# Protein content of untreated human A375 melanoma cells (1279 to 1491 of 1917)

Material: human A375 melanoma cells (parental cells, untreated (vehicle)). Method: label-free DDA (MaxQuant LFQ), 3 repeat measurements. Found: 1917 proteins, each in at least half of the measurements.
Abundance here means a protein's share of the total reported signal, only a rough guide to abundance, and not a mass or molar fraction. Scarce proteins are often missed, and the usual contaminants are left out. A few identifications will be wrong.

| Rank | Gene | Share (ppm) | Found in |
| --- | --- | --- | --- |
| 1279 | NUBP2 | 45 | 3/3 |
| 1280 | TIMM50 | 45 | 3/3 |
| 1281 | IRF2BP2 | 45 | 3/3 |
| 1282 | NDUFS4 | 45 | 3/3 |
| 1283 | PPP1CA | 45 | 3/3 |
| 1284 | DLAT | 45 | 3/3 |
| 1285 | RPRD1B | 45 | 3/3 |
| 1286 | SRRM2 | 45 | 3/3 |
| 1287 | TSN | 44 | 3/3 |
| 1288 | ATP6V1B2 | 44 | 3/3 |
| 1289 | SF3B6 | 44 | 3/3 |
| 1290 | MOGS | 44 | 3/3 |
| 1291 | AP3D1 | 44 | 3/3 |
| 1292 | RHOC | 44 | 3/3 |
| 1293 | CBFB | 44 | 3/3 |
| 1294 | PDCD10 | 44 | 3/3 |
| 1295 | LSM2 | 44 | 3/3 |
| 1296 | ATP5F1C | 44 | 3/3 |
| 1297 | RRM2 | 44 | 3/3 |
| 1298 | TUBG1/TUBG2 | 43 | 3/3 |
| 1299 | BLVRB | 43 | 3/3 |
| 1300 | NHERF2 | 43 | 3/3 |
| 1301 | SERPINE2 | 43 | 3/3 |
| 1302 | KDSR | 42 | 3/3 |
| 1303 | MPI | 42 | 3/3 |
| 1304 | CBX1 | 42 | 3/3 |
| 1305 | RRM1 | 42 | 3/3 |
| 1306 | ERAP1 | 42 | 3/3 |
| 1307 | BPNT1 | 42 | 3/3 |
| 1308 | SEC61B | 42 | 3/3 |
| 1309 | IGF2BP3 | 42 | 3/3 |
| 1310 | TMX3 | 42 | 3/3 |
| 1311 | CD99 | 42 | 3/3 |
| 1312 | TXNDC12 | 42 | 3/3 |
| 1313 | CHCHD4 | 42 | 3/3 |
| 1314 | MESD | 42 | 3/3 |
| 1315 | PTRHD1 | 41 | 3/3 |
| 1316 | GRSF1 | 41 | 3/3 |
| 1317 | FAM98B | 41 | 3/3 |
| 1318 | HINT2 | 41 | 3/3 |
| 1319 | KYNU | 41 | 3/3 |
| 1320 | NDUFV2 | 41 | 3/3 |
| 1321 | NPLOC4 | 41 | 3/3 |
| 1322 | AP3S1 | 41 | 3/3 |
| 1323 | VTA1 | 41 | 3/3 |
| 1324 | SMU1 | 41 | 3/3 |
| 1325 | HGS | 41 | 3/3 |
| 1326 | RPS6KA1/RPS6KA3/RPS6KA2/… | 40 | 3/3 |
| 1327 | NUDCD1 | 40 | 3/3 |
| 1328 | TM9SF2 | 40 | 3/3 |
| 1329 | SNRNP40 | 40 | 3/3 |
| 1330 | SAP18 | 40 | 3/3 |
| 1331 | ARL1 | 40 | 3/3 |
| 1332 | CEBPZ | 40 | 3/3 |
| 1333 | COPS4 | 40 | 3/3 |
| 1334 | UCK2 | 40 | 3/3 |
| 1335 | CALD1 | 40 | 3/3 |
| 1336 | SLC25A11 | 40 | 3/3 |
| 1337 | H1-10 | 40 | 3/3 |
| 1338 | PFDN1 | 40 | 3/3 |
| 1339 | DHX30 | 40 | 3/3 |
| 1340 | NDUFA5 | 39 | 3/3 |
| 1341 | GEMIN5 | 39 | 3/3 |
| 1342 | DR1 | 39 | 3/3 |
| 1343 | NIT2 | 39 | 3/3 |
| 1344 | YTHDF2 | 39 | 3/3 |
| 1345 | MCCC2 | 38 | 3/3 |
| 1346 | PSMF1 | 38 | 3/3 |
| 1347 | ENY2 | 38 | 3/3 |
| 1348 | TBCE | 38 | 3/3 |
| 1349 | ILVBL | 38 | 3/3 |
| 1350 | TBL3 | 38 | 3/3 |
| 1351 | NAXE | 38 | 3/3 |
| 1352 | PPFIBP1 | 38 | 3/3 |
| 1353 | SAFB | 38 | 3/3 |
| 1354 | ARPP19 | 37 | 3/3 |
| 1355 | AASDHPPT | 37 | 3/3 |
| 1356 | HM13 | 37 | 3/3 |
| 1357 | SLIRP | 37 | 3/3 |
| 1358 | IKBIP | 37 | 3/3 |
| 1359 | NRDC | 37 | 3/3 |
| 1360 | KLC1 | 37 | 3/3 |
| 1361 | DCTPP1 | 37 | 3/3 |
| 1362 | PPM1F | 37 | 3/3 |
| 1363 | PAIP1 | 37 | 3/3 |
| 1364 | PDE12 | 37 | 2/3 |
| 1365 | HADH | 37 | 3/3 |
| 1366 | IMPA1 | 36 | 3/3 |
| 1367 | ZNF326 | 36 | 3/3 |
| 1368 | PPID | 36 | 2/3 |
| 1369 | OGDH | 36 | 3/3 |
| 1370 | NDUFV1 | 36 | 3/3 |
| 1371 | PDLIM7 | 36 | 3/3 |
| 1372 | APEH | 36 | 3/3 |
| 1373 | NIPSNAP1 | 36 | 3/3 |
| 1374 | PDXK | 36 | 3/3 |
| 1375 | SURF6 | 36 | 3/3 |
| 1376 | REXO2 | 36 | 3/3 |
| 1377 | AP1B1 | 36 | 3/3 |
| 1378 | PDLIM5 | 36 | 3/3 |
| 1379 | LAMP1 | 36 | 3/3 |
| 1380 | TPP2 | 36 | 3/3 |
| 1381 | THUMPD1 | 35 | 3/3 |
| 1382 | ENSA | 35 | 3/3 |
| 1383 | NOL6 | 35 | 3/3 |
| 1384 | ARL8B/ARL8A | 35 | 3/3 |
| 1385 | RBM28 | 35 | 3/3 |
| 1386 | ARL6IP1 | 35 | 3/3 |
| 1387 | SRSF11 | 35 | 3/3 |
| 1388 | PSMD9 | 35 | 3/3 |
| 1389 | TBC1D13 | 35 | 3/3 |
| 1390 | USP11 | 35 | 3/3 |
| 1391 | AKR7A2 | 35 | 2/3 |
| 1392 | POLR2H | 34 | 3/3 |
| 1393 | TTC1 | 34 | 3/3 |
| 1394 | PICALM | 34 | 3/3 |
| 1395 | BLVRA | 34 | 3/3 |
| 1396 | POFUT1 | 34 | 3/3 |
| 1397 | NDUFA8 | 34 | 3/3 |
| 1398 | PDE1C | 34 | 3/3 |
| 1399 | OGFR | 34 | 3/3 |
| 1400 | EXOSC10 | 34 | 3/3 |
| 1401 | STAT1 | 34 | 3/3 |
| 1402 | PPP3CA/PPP3CB | 34 | 3/3 |
| 1403 | TJP1 | 34 | 3/3 |
| 1404 | ZNRD2 | 34 | 3/3 |
| 1405 | PTPN11 | 34 | 3/3 |
| 1406 | SNX2 | 34 | 3/3 |
| 1407 | PMPCB | 34 | 3/3 |
| 1408 | CTAG1A | 34 | 3/3 |
| 1409 | ARL3 | 34 | 3/3 |
| 1410 | LAMTOR1 | 34 | 3/3 |
| 1411 | COPS6 | 33 | 3/3 |
| 1412 | SCP2 | 33 | 3/3 |
| 1413 | PWP1 | 33 | 3/3 |
| 1414 | CDC5L | 33 | 3/3 |
| 1415 | DARS2 | 33 | 3/3 |
| 1416 | IFT25 | 33 | 2/3 |
| 1417 | PPIE | 33 | 3/3 |
| 1418 | RDX | 33 | 3/3 |
| 1419 | LAS1L | 33 | 3/3 |
| 1420 | POLR2C | 33 | 3/3 |
| 1421 | NUCB1 | 33 | 3/3 |
| 1422 | INF2 | 33 | 3/3 |
| 1423 | UFD1 | 33 | 3/3 |
| 1424 | POLDIP2 | 33 | 2/3 |
| 1425 | TOR1AIP2 | 32 | 3/3 |
| 1426 | RPF2 | 32 | 3/3 |
| 1427 | NCAPD2 | 32 | 3/3 |
| 1428 | AKR1C3 | 32 | 3/3 |
| 1429 | PLOD2 | 32 | 3/3 |
| 1430 | ABCF2 | 32 | 3/3 |
| 1431 | LZIC | 32 | 3/3 |
| 1432 | PHF5A | 32 | 3/3 |
| 1433 | TSG101 | 32 | 3/3 |
| 1434 | OSBP | 32 | 3/3 |
| 1435 | HLA-B | 32 | 3/3 |
| 1436 | PAIP2 | 32 | 3/3 |
| 1437 | TKFC | 32 | 3/3 |
| 1438 | RPAP3 | 32 | 3/3 |
| 1439 | NOC2L | 31 | 3/3 |
| 1440 | CHMP4B | 31 | 3/3 |
| 1441 | MBNL1/MBNL2 | 31 | 3/3 |
| 1442 | POLR2E | 31 | 3/3 |
| 1443 | METAP1 | 31 | 3/3 |
| 1444 | NUFIP2 | 31 | 3/3 |
| 1445 | PMPCA | 31 | 3/3 |
| 1446 | AP1G1 | 31 | 3/3 |
| 1447 | CRKL | 31 | 2/3 |
| 1448 | DYNC1I2 | 31 | 3/3 |
| 1449 | BCAS2 | 31 | 3/3 |
| 1450 | AP2A1 | 31 | 3/3 |
| 1451 | RBM10 | 31 | 3/3 |
| 1452 | TGOLN2 | 31 | 3/3 |
| 1453 | WDR43 | 31 | 3/3 |
| 1454 | STUB1 | 31 | 3/3 |
| 1455 | QDPR | 31 | 3/3 |
| 1456 | PQBP1 | 30 | 3/3 |
| 1457 | NOC3L | 30 | 3/3 |
| 1458 | EXOSC6 | 30 | 3/3 |
| 1459 | MRPS17 | 30 | 3/3 |
| 1460 | PSME3IP1 | 30 | 3/3 |
| 1461 | PRPF3 | 30 | 3/3 |
| 1462 | MYDGF | 30 | 3/3 |
| 1463 | GNG12 | 30 | 3/3 |
| 1464 | UBLCP1 | 30 | 3/3 |
| 1465 | MRPS22 | 30 | 3/3 |
| 1466 | NSA2 | 30 | 3/3 |
| 1467 | COPS5 | 30 | 3/3 |
| 1468 | DDX23 | 30 | 3/3 |
| 1469 | VPS29 | 30 | 3/3 |
| 1470 | DHFR | 30 | 3/3 |
| 1471 | SDHB | 30 | 3/3 |
| 1472 | CISD2 | 30 | 3/3 |
| 1473 | CERS2 | 30 | 3/3 |
| 1474 | UTP14A | 30 | 3/3 |
| 1475 | CHTOP | 29 | 3/3 |
| 1476 | NHERF1 | 29 | 3/3 |
| 1477 | TTN | 29 | 3/3 |
| 1478 | SEC31A | 29 | 2/3 |
| 1479 | CRLF3 | 29 | 3/3 |
| 1480 | RNMT | 29 | 3/3 |
| 1481 | P3H1 | 29 | 3/3 |
| 1482 | OCIAD1 | 29 | 3/3 |
| 1483 | NIFK | 29 | 2/3 |
| 1484 | FDXR | 29 | 3/3 |
| 1485 | NCAPH | 29 | 3/3 |
| 1486 | ASNS | 29 | 3/3 |
| 1487 | PRNP | 29 | 3/3 |
| 1488 | VMP1 | 29 | 2/3 |
| 1489 | PHPT1 | 28 | 3/3 |
| 1490 | IGBP1 | 28 | 3/3 |
| 1491 | NIBAN1 | 28 | 3/3 |